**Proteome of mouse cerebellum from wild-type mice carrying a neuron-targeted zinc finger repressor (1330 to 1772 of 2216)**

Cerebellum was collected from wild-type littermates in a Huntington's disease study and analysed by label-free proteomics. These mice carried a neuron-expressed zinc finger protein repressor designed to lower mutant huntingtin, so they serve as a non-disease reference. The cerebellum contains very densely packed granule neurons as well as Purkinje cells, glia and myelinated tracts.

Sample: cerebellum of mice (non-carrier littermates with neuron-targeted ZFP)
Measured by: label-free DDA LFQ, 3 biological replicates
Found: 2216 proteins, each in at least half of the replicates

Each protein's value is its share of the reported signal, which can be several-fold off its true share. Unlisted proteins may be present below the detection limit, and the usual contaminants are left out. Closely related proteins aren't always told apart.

symbol,description,amount (ppm)
Prpsap2,Phosphoribosyl pyrophosphate synthase-associated protein 2,85
U2af2,Splicing factor U2AF 65 kDa subunit,85
Psmc4,26S proteasome regulatory subunit 6B,85
Sparcl1,SPARC-like protein 1,85
Gstt1,Glutathione S-transferase theta-1,85
Cryzl2,Quinone oxidoreductase-like protein 2,84
Smarca2,SWI/SNF-related matrix-associated actin-dependent regulator of chromatin subfamily A member 2,84
Q9D937,Uncharacterized protein C11orf98 homolog,84
Cygb,Cytoglobin,84
Arrb1,Beta-arrestin-1,84
Blvrb,Flavin reductase (NADPH),84
Ewsr1,RNA-binding protein EWS,84
Por,NADPH--cytochrome P450 reductase,84
Ensa,Alpha-endosulfine,84
Snap47,Synaptosomal-associated protein 47,84
Slc38a3,Sodium-coupled neutral amino acid transporter 3,84
Ckap4,Cytoskeleton-associated protein 4,84
Pcyt2,Ethanolamine-phosphate cytidylyltransferase,84
Copg2,Coatomer subunit gamma-2,84
Rbbp9,Serine hydrolase RBBP9,84
Eprs1,Bifunctional glutamate/proline--tRNA ligase,83
Madd,MAP kinase-activating death domain protein,83
Slc17a6,Vesicular glutamate transporter 2,83
Prodh,"Proline dehydrogenase 1, mitochondrial",83
Ppt1,Palmitoyl-protein thioesterase 1,83
Atad3a,ATPase family AAA domain-containing protein 3A,83
Tmem30a,Cell cycle control protein 50A,83
Fubp1,Far upstream element-binding protein 1,83
Ube2i,SUMO-conjugating enzyme UBC9,83
Akr7a2,Aflatoxin B1 aldehyde reductase member 2,82
Kpna4,Importin subunit alpha-3,82
Naxd,ATP-dependent (S)-NAD(P)H-hydrate dehydratase,82
Alyref,THO complex subunit 4,82
Impact,Protein IMPACT,82
Ppp1r11,E3 ubiquitin-protein ligase PPP1R11,82
Ppp1r9b,Neurabin-2,82
Psmd11,26S proteasome non-ATPase regulatory subunit 11,82
Fahd1,"Oxaloacetate tautomerase FAHD1, mitochondrial",82
Hmgb2,High mobility group protein B2,82
Enpp6,Glycerophosphocholine cholinephosphodiesterase ENPP6,82
Gdpd1,Lysophospholipase D GDPD1,82
Kcnc1,Voltage-gated potassium channel KCNC1,81
Crk,Adapter molecule crk,81
Klc2,Kinesin light chain 2,81
Slc7a5,Large neutral amino acids transporter small subunit 1,81
Safb,Scaffold attachment factor B1,81
Chordc1,Cysteine and histidine-rich domain-containing protein 1,80
Sf1,Splicing factor 1,80
Mat2a,S-adenosylmethionine synthase isoform type-2,80
Psmd3,26S proteasome non-ATPase regulatory subunit 3,80
Ppp2cb,Serine/threonine-protein phosphatase 2A catalytic subunit beta isoform,80
Snph,Syntaphilin,80
Fahd2a,"Oxaloacetate tautomerase Fahd2a, mitochondrial",80
Gclc,Glutamate--cysteine ligase catalytic subunit,80
Arcn1,Coatomer subunit delta,80
Acadm,"Medium-chain specific acyl-CoA dehydrogenase, mitochondrial",80
Sae1,SUMO-activating enzyme subunit 1,80
Gnaz,Guanine nucleotide-binding protein G(z) subunit alpha,80
Ezr,Ezrin,80
Acads,"Short-chain specific acyl-CoA dehydrogenase, mitochondrial",80
Nap1l1,Nucleosome assembly protein 1-like 1,80
Slc6a5,Sodium- and chloride-dependent glycine transporter 2,80
Snx2,Sorting nexin-2,80
Cryz,Quinone oxidoreductase,79
Cops5,COP9 signalosome complex subunit 5,79
Nfix,Nuclear factor 1 X-type,79
Sec22b,Vesicle-trafficking protein SEC22b,79
Stk39,STE20/SPS1-related proline-alanine-rich protein kinase,79
Bcl2l13,Bcl-2-like protein 13,79
Acp1,Low molecular weight phosphotyrosine protein phosphatase,79
Pnpo,Pyridoxine-5'-phosphate oxidase,78
Slc27a1,Long-chain fatty acid transport protein 1,78
Clpp,"ATP-dependent Clp protease proteolytic subunit, mitochondrial",78
Capns1,Calpain small subunit 1,77
Psmc1,26S proteasome regulatory subunit 4,77
Hnrnpul1,Heterogeneous nuclear ribonucleoprotein U-like protein 1,77
Mgll,Monoglyceride lipase,77
Mlc1,Membrane protein MLC1,77
Arf4,ADP-ribosylation factor 4,77
Agap3,"Arf-GAP with GTPase, ANK repeat and PH domain-containing protein 3",77
Ptpn11,Tyrosine-protein phosphatase non-receptor type 11,77
Gsk3a,Glycogen synthase kinase-3 alpha,77
Acad8,"Isobutyryl-CoA dehydrogenase, mitochondrial",77
Pin1,Peptidyl-prolyl cis-trans isomerase NIMA-interacting 1,77
Pfdn6,Prefoldin subunit 6,76
Atg3,Ubiquitin-like-conjugating enzyme ATG3,76
Hint3,Adenosine 5'-monophosphoramidase HINT3,76
Abhd10,"Palmitoyl-protein thioesterase ABHD10, mitochondrial",75
Fhl1,Four and a half LIM domains protein 1,75
Spag9,C-Jun-amino-terminal kinase-interacting protein 4,75
Nnt,"NAD(P) transhydrogenase, mitochondrial",75
Gabbr1,Gamma-aminobutyric acid type B receptor subunit 1,75
Shank2,SH3 and multiple ankyrin repeat domains protein 2,75
Mrps5,Small ribosomal subunit protein uS5m,75
Anxa2,Annexin A2,74
Gna11,Guanine nucleotide-binding protein subunit alpha-11,74
Dhx30,ATP-dependent RNA helicase DHX30,74
Nbea,Neurobeachin,74
Atp2b4,Plasma membrane calcium-transporting ATPase 4,74
Fech,"Ferrochelatase, mitochondrial",74
Acadvl,"Very long-chain specific acyl-CoA dehydrogenase, mitochondrial",74
Setd7,Histone-lysine N-methyltransferase SETD7,73
Slk,STE20-like serine/threonine-protein kinase,73
Dnajc11,DnaJ homolog subfamily C member 11,73
Nmral1,NmrA-like family domain-containing protein 1,73
Ap3m2,AP-3 complex subunit mu-2,73
Fn3krp,Ketosamine-3-kinase,73
Gps1,COP9 signalosome complex subunit 1,72
Pafah1b3,Platelet-activating factor acetylhydrolase IB subunit alpha1,72
Txnrd1,"Thioredoxin reductase 1, cytoplasmic",72
Arf6,ADP-ribosylation factor 6,72
Ttc7b,Tetratricopeptide repeat protein 7B,72
Usp7,Ubiquitin carboxyl-terminal hydrolase 7,72
Flna,Filamin-A,72
Mfn2,Mitofusin-2,72
Hyou1,Hypoxia up-regulated protein 1,72
Sugt1,Protein SGT1 homolog,72
Cdc5l,Cell division cycle 5-like protein,72
Rap2a,Ras-related protein Rap-2a,72
Nif3l1,NIF3-like protein 1,71
Ass1,Argininosuccinate synthase,71
Sf3b1,Splicing factor 3B subunit 1,71
Cul5,Cullin-5,71
Rhot1,Mitochondrial Rho GTPase 1,71
Relch,RAB11-binding protein RELCH,71
Acsl1,Long-chain-fatty-acid--CoA ligase 1,71
Plpbp,Pyridoxal phosphate homeostasis protein,71
Mars1,"Methionine--tRNA ligase, cytoplasmic",71
Ppa2,"Inorganic pyrophosphatase 2, mitochondrial",71
Vps13c,Intermembrane lipid transfer protein VPS13C,70
Rapgef4,Rap guanine nucleotide exchange factor 4,70
Map6d1,MAP6 domain-containing protein 1,70
Rbm14,RNA-binding protein 14,70
Actr10,Actin-related protein 10,70
Ykt6,Synaptobrevin homolog YKT6,70
Ociad1,OCIA domain-containing protein 1,70
Eif3e,Eukaryotic translation initiation factor 3 subunit E,70
Tln2,Talin-2,70
Ndufaf2,NADH dehydrogenase [ubiquinone] 1 alpha subcomplex assembly factor 2,70
Pgm3,Phosphoacetylglucosamine mutase,69
Ppp1r7,Protein phosphatase 1 regulatory subunit 7,69
Phpt1,14 kDa phosphohistidine phosphatase,69
Brsk1,Serine/threonine-protein kinase BRSK1,69
Sar1b,Small COPII coat GTPase SAR1B,69
Eif2s2,Eukaryotic translation initiation factor 2 subunit 2,69
Nrxn3,Neurexin-3,69
Prkcsh,Glucosidase 2 subunit beta,69
Prp4k,Serine/threonine-protein kinase PRP4 homolog,69
Grk2,Beta-adrenergic receptor kinase 1,68
Unc13a,Protein unc-13 homolog A,68
Dpp10,Inactive dipeptidyl peptidase 10,68
Rnpep,Aminopeptidase B,68
Pip4k2c,Phosphatidylinositol 5-phosphate 4-kinase type-2 gamma,68
Pdcd5,Programmed cell death protein 5,68
Baz1b,Tyrosine-protein kinase BAZ1B,68
Cat,Catalase,68
Gpr158,Metabotropic glycine receptor,68
Ppfia3,Liprin-alpha-3,68
Acot9/Acot10,"Acyl-coenzyme A thioesterase 9, mitochondrial",68
Ttr,Transthyretin,67
Smarcc2,SWI/SNF complex subunit SMARCC2,67
Nudt21,Cleavage and polyadenylation specificity factor subunit 5,67
Ergic1,Endoplasmic reticulum-Golgi intermediate compartment protein 1,67
Agpat3,1-acyl-sn-glycerol-3-phosphate acyltransferase gamma,67
Rock2,Rho-associated protein kinase 2,67
Slc8a1,Sodium/calcium exchanger 1,67
Calu,Calumenin,67
Nt5c,"5'(3')-deoxyribonucleotidase, cytosolic type",67
Them6,Protein THEM6,67
Dazap1,DAZ-associated protein 1,67
Ndufa11,NADH dehydrogenase [ubiquinone] 1 alpha subcomplex subunit 11,67
Eif3b,Eukaryotic translation initiation factor 3 subunit B,67
Mpp1,55 kDa erythrocyte membrane protein,67
Fah,Fumarylacetoacetase,67
Tnc,Tenascin,66
Eml1,Echinoderm microtubule-associated protein-like 1,66
App,Amyloid-beta precursor protein,66
Ncam2,Neural cell adhesion molecule 2,66
Usp14,Ubiquitin carboxyl-terminal hydrolase 14,66
Syn3,Synapsin-3,66
Hycc2,Hyccin 2,66
Brsk2,Serine/threonine-protein kinase BRSK2,66
Timm9,Mitochondrial import inner membrane translocase subunit Tim9,66
Stx7,Syntaxin-7,66
Ppil1,Peptidyl-prolyl cis-trans isomerase-like 1,66
Mrpl15,Large ribosomal subunit protein uL15m,66
Ncan,Neurocan core protein,66
Sec14l2,SEC14-like protein 2,65
Alcam,CD166 antigen,65
Rars1,"Arginine--tRNA ligase, cytoplasmic",65
Comtd1,Catechol O-methyltransferase domain-containing protein 1,65
Nfs1,Cysteine desulfurase,65
Hapln4,Hyaluronan and proteoglycan link protein 4,65
Srrt,Serrate RNA effector molecule homolog,65
Cdc42ep4,Cdc42 effector protein 4,65
Slc44a1,Choline transporter-like protein 1,65
Cbln1,Cerebellin-1,65
Kif1a,Kinesin-like protein KIF1A,65
Ube2o,(E3-independent) E2 ubiquitin-conjugating enzyme UBE2O,65
Gde1,Glycerophosphodiester phosphodiesterase 1,65
Prxl2b,Prostamide/prostaglandin F synthase,65
Fkbp2,Peptidyl-prolyl cis-trans isomerase FKBP2,65
Syt7,Synaptotagmin-7,64
Ssbp1,"Single-stranded DNA-binding protein, mitochondrial",64
Lgals1,Galectin-1,64
Acot2,"Acyl-coenzyme A thioesterase 2, mitochondrial",64
Luc7l3,Luc7-like protein 3,64
Eftud2,116 kDa U5 small nuclear ribonucleoprotein component,64
Kcna2,Potassium voltage-gated channel subfamily A member 2,64
Anp32e,Acidic leucine-rich nuclear phosphoprotein 32 family member E,64
Ythdc1,YTH domain-containing protein 1,64
Pdlim5,PDZ and LIM domain protein 5,63
Eif2s1,Eukaryotic translation initiation factor 2 subunit 1,63
Tomm40,Mitochondrial import receptor subunit TOM40 homolog,63
Mrps34,Small ribosomal subunit protein mS34,63
Hook3,Protein Hook homolog 3,63
Psmc3,26S proteasome regulatory subunit 6A,63
Rabl6,Rab-like protein 6,63
Dync1i2,Cytoplasmic dynein 1 intermediate chain 2,63
Ube2z,Ubiquitin-conjugating enzyme E2 Z,62
Sart1,U4/U6.U5 tri-snRNP-associated protein 1,62
Smarca5,SWI/SNF-related matrix-associated actin-dependent regulator of chromatin subfamily A member 5,62
Scrn3,Secernin-3,62
Timm50,Mitochondrial import inner membrane translocase subunit TIM50,62
Mrpl47,Large ribosomal subunit protein uL29m,62
Cdv3,Protein CDV3,62
Scamp3,Secretory carrier-associated membrane protein 3,62
Gstz1,Maleylacetoacetate isomerase,62
Glrx5,"Glutaredoxin-related protein 5, mitochondrial",62
Ajm1,Apical junction component 1 homolog,62
Metap2,Methionine aminopeptidase 2,61
Psmb4,Proteasome subunit beta type-4,61
Snx1,Sorting nexin-1,61
Kcnip4,Kv channel-interacting protein 4,61
Zrsr2-ps1,U2 small nuclear ribonucleoprotein auxiliary factor 35 kDa subunit-related protein 2-like,61
Uchl3/Uchl4,Ubiquitin carboxyl-terminal hydrolase isozyme L3,61
Trio,Triple functional domain protein,61
Pip4k2a,Phosphatidylinositol 5-phosphate 4-kinase type-2 alpha,61
Mrpl35,Large ribosomal subunit protein bL35m,61
Ociad2,OCIA domain-containing protein 2,61
Hdac2,Histone deacetylase 2,61
Arhgap5,Rho GTPase-activating protein 5,61
Rheb,GTP-binding protein Rheb,61
Cops6,COP9 signalosome complex subunit 6,61
Rps6ka5,Ribosomal protein S6 kinase alpha-5,61
Htt,Huntingtin,61
Eps8l2,Epidermal growth factor receptor kinase substrate 8-like protein 2,61
Ktn1,Kinectin,61
Akap7,A-kinase anchor protein 7 isoform alpha,61
Pacs1,Phosphofurin acidic cluster sorting protein 1,61
Slc25a25,Mitochondrial adenyl nucleotide antiporter SLC25A25,60
Nlgn3,Neuroligin-3,60
Nras,GTPase NRas,60
Ybx1,Y-box-binding protein 1,60
Glyr1,Cytokine-like nuclear factor N-PAC,60
Stk11,Serine/threonine-protein kinase STK11,60
Grpel1,"GrpE protein homolog 1, mitochondrial",60
Gspt1/Gspt2,Eukaryotic peptide chain release factor GTP-binding subunit ERF3A,60
Eif4a3,Eukaryotic initiation factor 4A-III,60
Slc4a8,Electroneutral sodium bicarbonate exchanger 1,60
Srgap3,SLIT-ROBO Rho GTPase-activating protein 3,59
Rab21,Ras-related protein Rab-21,59
Cpe,Carboxypeptidase E,59
Sord,Sorbitol dehydrogenase,59
Copb1,Coatomer subunit beta,59
Ist1,IST1 homolog,59
Capza1,F-actin-capping protein subunit alpha-1,59
Cdc42bpa,Serine/threonine-protein kinase MRCK alpha,59
Arl3,ADP-ribosylation factor-like protein 3,58
Sarnp,SAP domain-containing ribonucleoprotein,58
Mtss2,Protein MTSS 2,58
Plcb1,"1-phosphatidylinositol 4,5-bisphosphate phosphodiesterase beta-1",58
Psmd12,26S proteasome non-ATPase regulatory subunit 12,58
Nop16,Nucleolar protein 16,58
Aurkaip1,Small ribosomal subunit protein mS38,58
Sema7a,Semaphorin-7A,58
Gabra6,Gamma-aminobutyric acid receptor subunit alpha-6,57
Bclaf1,Bcl-2-associated transcription factor 1,57
Itgb1,Integrin beta-1,57
Glg1,Golgi apparatus protein 1,57
Lrpap1,Alpha-2-macroglobulin receptor-associated protein,57
Fermt2,Fermitin family homolog 2,57
Clip1,CAP-Gly domain-containing linker protein 1,57
Nceh1,Neutral cholesterol ester hydrolase 1,57
Cacng2,Voltage-dependent calcium channel gamma-2 subunit,57
Ado,2-aminoethanethiol dioxygenase,57
Itpa,Inosine triphosphate pyrophosphatase,57
Mpst,3-mercaptopyruvate sulfurtransferase,57
Clic1,Chloride intracellular channel protein 1,56
Eif3k,Eukaryotic translation initiation factor 3 subunit K,56
Sf3a1,Splicing factor 3A subunit 1,56
Cab39,Calcium-binding protein 39,56
Pmpca,Mitochondrial-processing peptidase subunit alpha,56
Tpd52l2,Tumor protein D54,56
Dpp3,Dipeptidyl peptidase 3,56
Itih3,Inter-alpha-trypsin inhibitor heavy chain H3,56
Akap12,A-kinase anchor protein 12,56
Sult4a1,Sulfotransferase 4A1,56
Dclk2,Serine/threonine-protein kinase DCLK2,56
Sgta,Small glutamine-rich tetratricopeptide repeat-containing protein alpha,56
Hcfc1,Host cell factor 1,56
Tiprl,TIP41-like protein,55
Csnk1d,Casein kinase I isoform delta,55
Gstk1,Glutathione S-transferase kappa 1,55
Ufc1,Ubiquitin-fold modifier-conjugating enzyme 1,55
Pnp,Purine nucleoside phosphorylase,55
Nedd4,E3 ubiquitin-protein ligase NEDD4,55
Slc27a4,Long-chain fatty acid transport protein 4,55
Thop1,Thimet oligopeptidase,55
Mrps14,Small ribosomal subunit protein uS14m,55
Dctn3,Dynactin subunit 3,55
Tln1,Talin-1,55
Sik3,Serine/threonine-protein kinase SIK3,54
Mccc2,"Methylcrotonoyl-CoA carboxylase beta chain, mitochondrial",54
Arpc5,Actin-related protein 2/3 complex subunit 5,54
Rab3gap1,Rab3 GTPase-activating protein catalytic subunit,54
Padi2,Protein-arginine deiminase type-2,54
Traf3,TNF receptor-associated factor 3,54
Rangap1,Ran GTPase-activating protein 1,53
Sgtb,Small glutamine-rich tetratricopeptide repeat-containing protein beta,53
S100a13,Protein S100-A13,53
Pck2,"Phosphoenolpyruvate carboxykinase [GTP], mitochondrial",53
Csnk2a2,Casein kinase II subunit alpha',53
Cacna2d1,Voltage-dependent calcium channel subunit alpha-2/delta-1,53
Psmd4,26S proteasome non-ATPase regulatory subunit 4,53
Svip,Small VCP/p97-interacting protein,53
Uggt1,UDP-glucose:glycoprotein glucosyltransferase 1,53
Abce1,ATP-binding cassette sub-family E member 1,52
Top2b,DNA topoisomerase 2-beta,52
Eif4g2,Eukaryotic translation initiation factor 4 gamma 2,52
Macrod1,ADP-ribose glycohydrolase MACROD1,52
Snrpb/Snrpn,Small nuclear ribonucleoprotein-associated protein B,52
Erc1,ELKS/Rab6-interacting/CAST family member 1,52
Rab4b,Ras-related protein Rab-4B,52
Pcyox1,Prenylcysteine oxidase 1,52
Coq9,"Ubiquinone biosynthesis protein COQ9, mitochondrial",52
Pfdn2,Prefoldin subunit 2,51
Nt5dc3,5'-nucleotidase domain-containing protein 3,51
Amer2,APC membrane recruitment protein 2,51
Snx6,Sorting nexin-6,51
Mrpl12,Large ribosomal subunit protein bL12m,51
Clasp1,CLIP-associating protein 1,51
Abr,Active breakpoint cluster region-related protein,51
Eif5,Eukaryotic translation initiation factor 5,51
Rogdi,Protein rogdi homolog,50
Cyfip1,Cytoplasmic FMR1-interacting protein 1,50
Pdk3,"[Pyruvate dehydrogenase (acetyl-transferring)] kinase isozyme 3, mitochondrial",50
Ebna1bp2,Probable rRNA-processing protein EBP2,50
Rabggta,Geranylgeranyl transferase type-2 subunit alpha,50
Cep170,Centrosomal protein of 170 kDa,50
Cst3,Cystatin-C,50
Ctnna1,Catenin alpha-1,50
Reep2,Receptor expression-enhancing protein 2,50
Sec13,Protein SEC13 homolog,50
Git1,ARF GTPase-activating protein GIT1,50
Cd200,OX-2 membrane glycoprotein,50
Pgls,6-phosphogluconolactonase,50
Zcchc17,Zinc finger CCHC domain-containing protein 17,49
Pgm2l1,"Glucose 1,6-bisphosphate synthase",49
Slc25a13,"Electrogenic aspartate/glutamate antiporter SLC25A13, mitochondrial",49
Eif3g,Eukaryotic translation initiation factor 3 subunit G,49
Eml2,Echinoderm microtubule-associated protein-like 2,49
Vps4a,Vacuolar protein sorting-associated protein 4A,49
Scaf1,"Splicing factor, arginine/serine-rich 19",49
Lyn,Tyrosine-protein kinase Lyn,49
Rasa3,Ras GTPase-activating protein 3,49
Tecpr1,Tectonin beta-propeller repeat-containing protein 1,49
Psmd14,26S proteasome non-ATPase regulatory subunit 14,49
Ap1m1,AP-1 complex subunit mu-1,49
Elavl3,ELAV-like protein 3,48
Fgf1,Fibroblast growth factor 1,48
Pycr3,Pyrroline-5-carboxylate reductase 3,48
Dlg3,Disks large homolog 3,48
Camkk2,Calcium/calmodulin-dependent protein kinase kinase 2,48
Gbe1,"1,4-alpha-glucan-branching enzyme",48
Tom1,Target of Myb1 membrane trafficking protein,48
Hcn2,Potassium/sodium hyperpolarization-activated cyclic nucleotide-gated channel 2,48
Rab8b,Ras-related protein Rab-8B,48
Itgav,Integrin alpha-V,48
Rab3gap2,Rab3 GTPase-activating protein non-catalytic subunit,48
Rgs6,Regulator of G-protein signaling 6,48
Osbp,Oxysterol-binding protein 1,48
Gria3,Glutamate receptor 3,48
Qki,KH domain-containing RNA-binding protein QKI,48
Myl3/Myl1,Myosin light chain 3,47
Gnl3,Guanine nucleotide-binding protein-like 3,47
Mcts1/Mcts2,Malignant T-cell-amplified sequence 1,47
Gtf2i,General transcription factor II-I,47
Acadsb,"Short/branched chain specific acyl-CoA dehydrogenase, mitochondrial",47
Mrps15,Small ribosomal subunit protein uS15m,47
Eps15l1,Epidermal growth factor receptor substrate 15-like 1,47
Osbpl1a,Oxysterol-binding protein-related protein 1,47
Dag1,Dystroglycan 1,47
Fat2,Protocadherin Fat 2,47
Suclg2,"Succinate--CoA ligase [GDP-forming] subunit beta, mitochondrial",47
Rsl1d1,Ribosomal L1 domain-containing protein 1,47
Src,Proto-oncogene tyrosine-protein kinase Src,47
Cpsf6,Cleavage and polyadenylation specificity factor subunit 6,47
Mtfr1l,Mitochondrial fission regulator 1-like,47
Sdr39u1,Epimerase family protein SDR39U1,46
Mtap,S-methyl-5'-thioadenosine phosphorylase,46
Get3,ATPase GET3,46
Pex5l,PEX5-related protein,46
Prpf3,U4/U6 small nuclear ribonucleoprotein Prp3,46
Rbfox3,RNA binding protein fox-1 homolog 3,46
Upf1,Regulator of nonsense transcripts 1,46
Zfr,Zinc finger RNA-binding protein,46
Mug1,Murinoglobulin-1,46
Tjp2,Tight junction protein 2,46
Guk1,Guanylate kinase,46
Chtop,Chromatin target of PRMT1 protein,46
Echdc1,Ethylmalonyl-CoA decarboxylase,46
Rnmt,mRNA cap guanine-N(7) methyltransferase,46
Tmed9,Transmembrane emp24 domain-containing protein 9,45
Mark2,Serine/threonine-protein kinase MARK2,45
Rrbp1,Ribosome-binding protein 1,45
Prex1,"Phosphatidylinositol 3,4,5-trisphosphate-dependent Rac exchanger 1 protein",45
Bzw1,eIF5-mimic protein 2,45
Sub1,Activated RNA polymerase II transcriptional coactivator p15,45
Strn3,Striatin-3,45
Taok1,Serine/threonine-protein kinase TAO1,45
Acy1,Aminoacylase-1,45
Cpt2,"Carnitine O-palmitoyltransferase 2, mitochondrial",45
Asap1,"Arf-GAP with SH3 domain, ANK repeat and PH domain-containing protein 1",45
Ppm1e,Protein phosphatase 1E,45
Vta1,Vacuolar protein sorting-associated protein VTA1 homolog,45
Sar1a,Small COPII coat GTPase SAR1A,45
Strap,Serine-threonine kinase receptor-associated protein,45
Prph,Peripherin,44
Tmed10,Transmembrane emp24 domain-containing protein 10,44
Wasf1,Actin-binding protein WASF1,44
Psma4,Proteasome subunit alpha type-4,44
Gpx1,Glutathione peroxidase 1,44
Agfg1,Arf-GAP domain and FG repeat-containing protein 1,44
Copz1,Coatomer subunit zeta-1,44
Pgrmc2,Membrane-associated progesterone receptor component 2,44
Kpna1,Importin subunit alpha-5,44
Aimp1,Aminoacyl tRNA synthase complex-interacting multifunctional protein 1,44
Abcf2,ATP-binding cassette sub-family F member 2,43
Fam107b,Protein FAM107B,43
Fbll1,RNA 2'-O-methyltransferase FBLL1,43
Zbtb18,Zinc finger and BTB domain-containing protein 18,43
Mybbp1a,Myb-binding protein 1A,43